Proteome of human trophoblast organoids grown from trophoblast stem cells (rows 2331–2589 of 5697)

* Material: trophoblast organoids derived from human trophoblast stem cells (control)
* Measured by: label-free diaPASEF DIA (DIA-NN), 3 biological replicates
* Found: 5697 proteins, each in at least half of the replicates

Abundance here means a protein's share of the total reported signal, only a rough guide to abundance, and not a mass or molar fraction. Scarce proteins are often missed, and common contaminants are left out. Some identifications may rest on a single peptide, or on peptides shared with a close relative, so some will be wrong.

gene	protein	share (ppm)	detected_in
USP11/USP4/USP15	Ubiquitin carboxyl-terminal hydrolase 11	58	3/3
SNTB2	Beta-2-syntrophin	58	3/3
SIL1	Nucleotide exchange factor SIL1	58	3/3
DUT	Deoxyuridine 5'-triphosphate nucleotidohydrolase, mitochondrial	58	3/3
NUP58	Nucleoporin p58/p45	58	3/3
OPA1	Dynamin-like GTPase OPA1, mitochondrial	58	3/3
TP53BP1	TP53-binding protein 1	58	3/3
VPS36	Vacuolar protein-sorting-associated protein 36	58	3/3
ECE1	Endothelin-converting enzyme 1	58	3/3
CDK9	Cyclin-dependent kinase 9	58	3/3
DOCK7	Dedicator of cytokinesis protein 7	58	3/3
VMA21	Vacuolar ATPase assembly integral membrane protein VMA21	58	3/3
HEATR1	HEAT repeat-containing protein 1	58	3/3
SYNJ2BP	Synaptojanin-2-binding protein	58	3/3
RBM4	RNA-binding protein 4	58	3/3
SEC24D	Protein transport protein Sec24D	58	3/3
SGPP1	Sphingosine-1-phosphate phosphatase 1	58	3/3
P4HA2	Prolyl 4-hydroxylase subunit alpha-2	58	3/3
RABGGTB	Geranylgeranyl transferase type-2 subunit beta	58	3/3
AGPS	Alkyldihydroxyacetonephosphate synthase, peroxisomal	58	3/3
PITPNA	Phosphatidylinositol transfer protein alpha isoform	58	3/3
SLC9A1	Sodium/hydrogen exchanger 1	58	3/3
EXOC8	Exocyst complex component 8	58	3/3
CANT1	Soluble calcium-activated nucleotidase 1	58	3/3
TRMT112	Multifunctional methyltransferase subunit TRM112-like protein	58	3/3
EHD2	EH domain-containing protein 2	58	3/3
TRNT1	CCA tRNA nucleotidyltransferase 1, mitochondrial	57	3/3
SEMA7A	Semaphorin-7A	57	3/3
PAWR	PRKC apoptosis WT1 regulator protein	57	3/3
GNA13	Guanine nucleotide-binding protein subunit alpha-13	57	3/3
RAE1	mRNA export factor RAE1	57	3/3
ATP6AP2	Renin receptor	57	3/3
MRPL17	Large ribosomal subunit protein bL17m	57	3/3
BTF3	Transcription factor BTF3	57	3/3
RTCA	RNA 3'-terminal phosphate cyclase	57	3/3
HIP1R	Huntingtin-interacting protein 1-related protein	57	3/3
PITRM1	Presequence protease, mitochondrial	57	3/3
TSFM	Elongation factor Ts, mitochondrial	57	3/3
ATL3	Atlastin-3	57	3/3
MRPL27	Large ribosomal subunit protein bL27m	57	3/3
COBLL1	Cordon-bleu protein-like 1	57	3/3
PABPN1	Polyadenylate-binding protein 2	57	3/3
DRG2	Developmentally-regulated GTP-binding protein 2	57	3/3
MCUR1	Mitochondrial calcium uniporter regulator 1	57	2/3
RO60	RNA-binding protein RO60	57	3/3
ILVBL	2-hydroxyacyl-CoA lyase 2	57	3/3
ERGIC1	Endoplasmic reticulum-Golgi intermediate compartment protein 1	57	3/3
HERC4	Probable E3 ubiquitin-protein ligase HERC4	57	3/3
LARP1	La-related protein 1	57	3/3
AMDHD2	N-acetylglucosamine-6-phosphate deacetylase	57	3/3
EPB41L1	Band 4.1-like protein 1	57	3/3
RNF7	RING-box protein 2	57	3/3
SCAMP4	Secretory carrier-associated membrane protein 4	57	3/3
MRPL43	Large ribosomal subunit protein mL43	57	3/3
C1QTNF6	Complement C1q tumor necrosis factor-related protein 6	57	3/3
MRPL22	Large ribosomal subunit protein uL22m	57	3/3
TOP2A/TOP2B	DNA topoisomerase 2-alpha	57	3/3
PPM1A	Protein phosphatase 1A	57	3/3
CUL4B	Cullin-4B	57	3/3
USP47	Ubiquitin carboxyl-terminal hydrolase 47	57	3/3
ADAMTSL4	ADAMTS-like protein 4	57	3/3
NDUFA3	NADH dehydrogenase [ubiquinone] 1 alpha subcomplex subunit 3	57	3/3
MRPL11	Large ribosomal subunit protein uL11m	56	3/3
SARS2	Serine--tRNA ligase, mitochondrial	56	3/3
PDHX	Pyruvate dehydrogenase protein X component, mitochondrial	56	3/3
SMURF1	E3 ubiquitin-protein ligase SMURF1	56	3/3
P2RX4	P2X purinoceptor 4	56	3/3
SEC23IP	SEC23-interacting protein	56	3/3
CD81	CD81 antigen	56	3/3
FTSJ3	pre-rRNA 2'-O-ribose RNA methyltransferase FTSJ3	56	3/3
NECAP2	Adaptin ear-binding coat-associated protein 2	56	3/3
FMNL2	Formin-like protein 2	56	3/3
PEPD	Xaa-Pro dipeptidase	56	3/3
CLUH	Clustered mitochondria protein homolog	56	3/3
DNAJC11	DnaJ homolog subfamily C member 11	56	3/3
SRSF11	Serine/arginine-rich splicing factor 11	56	3/3
EPB41L2/EPB41L1/EPB41L3	Band 4.1-like protein 2	56	3/3
HPDL	4-hydroxyphenylpyruvate dioxygenase-like protein	56	3/3
CD2BP2	CD2 antigen cytoplasmic tail-binding protein 2	56	3/3
KRAS	GTPase KRas	56	3/3
PRAF2	PRA1 family protein 2	56	3/3
ABHD12	Lysophosphatidylserine lipase ABHD12	56	3/3
ANKRD17/ANKHD1	Ankyrin repeat domain-containing protein 17	56	3/3
MRPL47	Large ribosomal subunit protein uL29m	56	3/3
GAA	Lysosomal alpha-glucosidase	56	3/3
MSH6	DNA mismatch repair protein Msh6	56	3/3
HIBCH	3-hydroxyisobutyryl-CoA hydrolase, mitochondrial	55	3/3
MYG1	MYG1 exonuclease	55	3/3
MRPL23	Large ribosomal subunit protein uL23m	55	3/3
FAM107B	Protein FAM107B	55	3/3
NUP88	Nuclear pore complex protein Nup88	55	3/3
PSG4	Pregnancy-specific beta-1-glycoprotein 4	55	3/3
MRPS6	Small ribosomal subunit protein bS6m	55	3/3
BCL7B/BCL7A/BCL7C	B-cell CLL/lymphoma 7 protein family member B	55	3/3
POLR2E	DNA-directed RNA polymerases I, II, and III subunit RPABC1	55	3/3
CHTOP	Chromatin target of PRMT1 protein	55	3/3
RRP9	U3 small nucleolar RNA-interacting protein 2	55	3/3
UBE2D2	Ubiquitin-conjugating enzyme E2 D2	55	3/3
MYL9	Myosin regulatory light polypeptide 9	55	3/3
NFS1	Cysteine desulfurase	55	3/3
DOCK11/DOCK10/DOCK9	Dedicator of cytokinesis protein 11	55	3/3
PIK3C2A	Phosphatidylinositol 4-phosphate 3-kinase C2 domain-containing subunit alpha	55	3/3
ERI1	3'-5' exoribonuclease 1	55	3/3
CREB1/ATF1	Cyclic AMP-responsive element-binding protein 1	55	3/3
ABCF3	ATP-binding cassette sub-family F member 3	55	3/3
NOP10	H/ACA ribonucleoprotein complex subunit 3	55	3/3
CC2D1A	Coiled-coil and C2 domain-containing protein 1A	55	3/3
ITPA	Inosine triphosphate pyrophosphatase	55	3/3
PNN	Pinin	55	3/3
MYO3B	Myosin-IIIb	55	3/3
TDRP	Testis development-related protein	55	3/3
MTX2	Metaxin-2	55	3/3
ARL15	ADP-ribosylation factor-like protein 15	55	3/3
NDUFAB1	Acyl carrier protein, mitochondrial	55	3/3
MFAP1	Microfibrillar-associated protein 1	55	3/3
EPN1	Epsin-1	55	3/3
SLC25A18/SLC25A22	Mitochondrial glutamate carrier 2	54	3/3
PARP4	Protein mono-ADP-ribosyltransferase PARP4	54	3/3
TMEM63A	Mechanosensitive cation channel TMEM63A	54	3/3
SLC20A2	Sodium-dependent phosphate transporter 2	54	3/3
SLC35F6	Solute carrier family 35 member F6	54	3/3
FADS2	Acyl-CoA 6-desaturase	54	3/3
PRPF38A	Pre-mRNA-splicing factor 38A	54	3/3
TEX10	Testis-expressed protein 10	54	3/3
DCPS	m7GpppX diphosphatase	54	3/3
UBE2J1	Ubiquitin-conjugating enzyme E2 J1	54	3/3
QRICH1	Transcriptional regulator QRICH1	54	3/3
MRPL4	Large ribosomal subunit protein uL4m	54	3/3
TM9SF1	Transmembrane 9 superfamily member 1	54	3/3
HLA-C	HLA class I histocompatibility antigen, C alpha chain	54	3/3
RFC4	Replication factor C subunit 4	54	3/3
MRPL44	Large ribosomal subunit protein mL44	54	3/3
RAF1/ARAF/BRAF	RAF proto-oncogene serine/threonine-protein kinase	54	3/3
GLUL	Glutamine synthetase	54	3/3
CD276	CD276 antigen	54	3/3
RAB11FIP1	Rab11 family-interacting protein 1	54	3/3
L1CAM	Neural cell adhesion molecule L1	54	3/3
CHMP4A	Charged multivesicular body protein 4a	54	3/3
SEC16A	Protein transport protein Sec16A	54	3/3
STXBP3	Syntaxin-binding protein 3	54	3/3
SCARB1	Scavenger receptor class B member 1	54	3/3
YME1L1	ATP-dependent zinc metalloprotease YME1L1	54	3/3
C3	Complement C3	54	3/3
ALG8	Dolichyl pyrophosphate Glc1Man9GlcNAc2 alpha-1,3-glucosyltransferase	53	3/3
SMCHD1	Structural maintenance of chromosomes flexible hinge domain-containing protein 1	53	3/3
RMDN3	Regulator of microtubule dynamics protein 3	53	3/3
ATXN2	Ataxin-2	53	3/3
KDELR1/KDELR2	ER lumen protein-retaining receptor 1	53	3/3
EIF2B3	Translation initiation factor eIF2B subunit gamma	53	3/3
IMPA1	Inositol monophosphatase 1	53	3/3
ACOX3	Peroxisomal acyl-coenzyme A oxidase 3	53	3/3
EXOC5	Exocyst complex component 5	53	3/3
MRPL54	Large ribosomal subunit protein mL54	53	3/3
GABARAPL1	Gamma-aminobutyric acid receptor-associated protein-like 1	53	3/3
BLMH	Bleomycin hydrolase	53	3/3
SLC33A1	Acetyl-coenzyme A transporter 1	53	3/3
NSA2	Ribosome biogenesis protein NSA2 homolog	53	3/3
PUDP	Pseudouridine-5'-phosphatase	53	3/3
RANBP3	Ran-binding protein 3	53	3/3
COASY	Bifunctional coenzyme A synthase	53	3/3
INPPL1	Phosphatidylinositol 3,4,5-trisphosphate 5-phosphatase 2	53	3/3
SRP19	Signal recognition particle 19 kDa protein	53	3/3
DDI2	Protein DDI1 homolog 2	53	3/3
SLC30A1	Proton-coupled zinc antiporter SLC30A1	53	3/3
PARD6B	Partitioning defective 6 homolog beta	53	3/3
ACTR10	Actin-related protein 10	53	3/3
ALG5	Dolichyl-phosphate beta-glucosyltransferase	53	3/3
AIP	AH receptor-interacting protein	53	3/3
MAL2	Protein MAL2	53	3/3
KIAA2013	Uncharacterized protein KIAA2013	53	3/3
EMC3	ER membrane protein complex subunit 3	53	3/3
TBC1D10A	TBC1 domain family member 10A	52	3/3
SNAP23	Synaptosomal-associated protein 23	52	3/3
PCBD1	Pterin-4-alpha-carbinolamine dehydratase	52	3/3
NTPCR	Cancer-related nucleoside-triphosphatase	52	3/3
LARP4B	La-related protein 4B	52	3/3
TTC9C	Tetratricopeptide repeat protein 9C	52	3/3
ABR	Active breakpoint cluster region-related protein	52	3/3
PPWD1	Peptidylprolyl isomerase domain and WD repeat-containing protein 1	52	3/3
DPAGT1	UDP-N-acetylglucosamine--dolichyl-phosphate N-acetylglucosaminephosphotransferase	52	3/3
NCEH1	Neutral cholesterol ester hydrolase 1	52	3/3
JAGN1	Protein jagunal homolog 1	52	3/3
NUDT10/NUDT11/NUDT4/…	Diphosphoinositol polyphosphate phosphohydrolase 3-alpha	52	3/3
ALDH3A2	Aldehyde dehydrogenase family 3 member A2	52	3/3
PDCD11	Protein RRP5 homolog	52	3/3
H2AC11/H2AC7/H2AC20/…	Histone H2A type 1	52	3/3
ENOPH1	Enolase-phosphatase E1	52	3/3
ATOX1	Copper transport protein ATOX1	52	3/3
SMC2	Structural maintenance of chromosomes protein 2	52	3/3
PDLIM7	PDZ and LIM domain protein 7	52	3/3
HSPA14	Heat shock 70 kDa protein 14	52	3/3
NOC2L	Nucleolar complex protein 2 homolog	52	3/3
PSMG1	Proteasome assembly chaperone 1	52	3/3
ILKAP	Integrin-linked kinase-associated serine/threonine phosphatase 2C	52	3/3
MRPS5	Small ribosomal subunit protein uS5m	52	3/3
MMS19	MMS19 nucleotide excision repair protein homolog	52	3/3
UBE2G1	Ubiquitin-conjugating enzyme E2 G1	52	3/3
SH2D4A	SH2 domain-containing protein 4A	52	3/3
LAMTOR2	Ragulator complex protein LAMTOR2	52	3/3
CSK	Tyrosine-protein kinase CSK	52	3/3
AMPD2	AMP deaminase 2	52	3/3
B4GALT1	Beta-1,4-galactosyltransferase 1	52	3/3
SMARCE1	SWI/SNF-related matrix-associated actin-dependent regulator of chromatin subfamily E member 1	52	3/3
POLDIP2	Polymerase delta-interacting protein 2	52	3/3
ITM2B	Integral membrane protein 2B	52	3/3
MRPL46	Large ribosomal subunit protein mL46	52	3/3
ACYP1	Acylphosphatase-1	52	3/3
CCDC25	Coiled-coil domain-containing protein 25	52	3/3
PSPH	Phosphoserine phosphatase	52	3/3
GOLGA7	Golgin subfamily A member 7	51	3/3
ST3GAL4	CMP-N-acetylneuraminate-beta-galactosamide-alpha-2,3-sialyltransferase 4	51	3/3
TFPI	Tissue factor pathway inhibitor	51	3/3
NFU1	NFU1 iron-sulfur cluster scaffold homolog, mitochondrial	51	3/3
HCCS	Holocytochrome c-type synthase	51	3/3
RABL6	Rab-like protein 6	51	3/3
LLPH	Protein LLP homolog	51	3/3
PTPN23	Tyrosine-protein phosphatase non-receptor type 23	51	3/3
AKAP8	A-kinase anchor protein 8	51	3/3
GOLGB1	Golgin subfamily B member 1	51	3/3
YIPF4	Protein YIPF4	51	3/3
PWP1	Periodic tryptophan protein 1 homolog	51	3/3
MRPL24	Large ribosomal subunit protein uL24m	51	3/3
TACC1/TACC2	Transforming acidic coiled-coil-containing protein 1	51	3/3
LYZ	Lysozyme C	51	3/3
GLS	Glutaminase kidney isoform, mitochondrial	51	3/3
NUFIP2	FMR1-interacting protein NUFIP2	51	3/3
AGPAT1	1-acyl-sn-glycerol-3-phosphate acyltransferase alpha	51	3/3
F13A1	Coagulation factor XIII A chain	51	3/3
MRPL37	Large ribosomal subunit protein mL37	51	3/3
SF3B4	Splicing factor 3B subunit 4	51	3/3
STRN3	Striatin-3	51	3/3
PRKRA	Interferon-inducible double-stranded RNA-dependent protein kinase activator A	51	3/3
PCYT1A	Choline-phosphate cytidylyltransferase A	51	3/3
TWF2	Twinfilin-2	51	3/3
P3H1	Prolyl 3-hydroxylase 1	51	3/3
BNIP1	Vesicle transport protein SEC20	51	3/3
GNPNAT1	Glucosamine 6-phosphate N-acetyltransferase	51	3/3
RAB8B	Ras-related protein Rab-8B	51	3/3
ADD1	Alpha-adducin	51	3/3
AGTRAP	Type-1 angiotensin II receptor-associated protein	51	3/3
DLGAP4	Disks large-associated protein 4	51	3/3
ENOSF1	Mitochondrial enolase superfamily member 1	51	3/3
VSIR	V-type immunoglobulin domain-containing suppressor of T-cell activation	51	3/3
PCCB	Propionyl-CoA carboxylase beta chain, mitochondrial	51	3/3
NDUFAF2	NADH dehydrogenase [ubiquinone] 1 alpha subcomplex assembly factor 2	51	3/3
EGFR	Epidermal growth factor receptor	50	3/3
RTF1	RNA polymerase-associated protein RTF1 homolog	50	3/3
SF3B6	Splicing factor 3B subunit 6	50	3/3
PIN1	Peptidyl-prolyl cis-trans isomerase NIMA-interacting 1	50	3/3
TFAP2C	Transcription factor AP-2 gamma	50	3/3
COX17	Cytochrome c oxidase copper chaperone	50	3/3
BOP1	Ribosome biogenesis protein BOP1	50	3/3
STX5	Syntaxin-5	50	3/3
RELA	Transcription factor p65	50	3/3
PUM3	Pumilio homolog 3	50	3/3
PPFIBP1	Liprin-beta-1	50	3/3
EIF2AK2	Interferon-induced, double-stranded RNA-activated protein kinase	50	3/3
MRPL50	Large ribosomal subunit protein mL50	50	3/3
SLC49A4	Solute carrier family 49 member 4	50	3/3